# GCKR, Glucokinase regulatory protein in Homo sapiens [Q14397]

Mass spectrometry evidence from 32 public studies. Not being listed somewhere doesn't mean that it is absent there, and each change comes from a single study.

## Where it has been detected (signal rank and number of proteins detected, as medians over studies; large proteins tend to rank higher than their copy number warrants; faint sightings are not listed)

• HepaRG cells | rank 970 of 2300 (2 studies, 720 to 1200)
• hepatocytes | rank 1500 of 4100 (5 studies, 1200 to 2500)
• liver | rank 2000 of 4900 (15 studies, middle half 1600 to 2600)
• primary hepatocytes | rank 2200 of 5400 (2 studies, 1900 to 2500)
• hepatocyte spheroids | rank 2300 of 3700 (1 study)
• liver spheroids | rank 4000 of 5900 (1 study)
• HepG2 cells | rank 4800 of 8400 (4 studies, 4400 to 5400)
• metastatic pancreatic ductal adenocarcinoma tumor | rank 4800 of 7000 (1 study)

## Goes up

• 100 mM ethanol for 48 h vs untreated [human VL-17A cells (HepG2 derivative overexpressing alcohol dehydrogenase and CYP2E1)]: 1.8-fold (n=5)

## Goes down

• high-dose deoxynivalenol vs DMSO vehicle [differentiated human HepaRG hepatocyte-like cells]: 1.8-fold (n=4)
• iPSC 201B7 vs parental dermal fibroblasts [human induced pluripotent stem cells 201B7 vs human dermal fibroblasts HDF1388 in culture]: quantified only in Fibroblasts (n=3)
• hepatocellular carcinoma tumor vs matched adjacent non-tumor tissue [liver tissue of hepatocellular carcinoma patients]: 9.9-fold (n=8)
• lymphocyte-rich hepatocellular carcinoma vs adjacent normal tissue [formalin-fixed paraffin-embedded liver tissue from patients with hepatocellular carcinoma]: 2.7-fold (n=13)
• hepatocellular carcinoma tumor vs adjacent non-tumorous liver [immune cell-depleted cell pellets (tumor, hepatocyte and stromal cells) from liver tissue of patients with hepatocellular carcinoma]: 2.5-fold (n=29)
• alcohol-related cirrhosis vs healthy liver [RIPA-soluble protein fraction of human liver tissue]: 2.2-fold (n=11)

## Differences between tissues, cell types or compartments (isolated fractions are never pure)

• hepatic stellate cells vs hepatocytes [Homo sapiens]: quantified only in Hepatocytes (n=3)
• liver sinusoidal endothelial cells vs hepatocytes [Homo sapiens]: quantified only in Hepatocytes (n=3)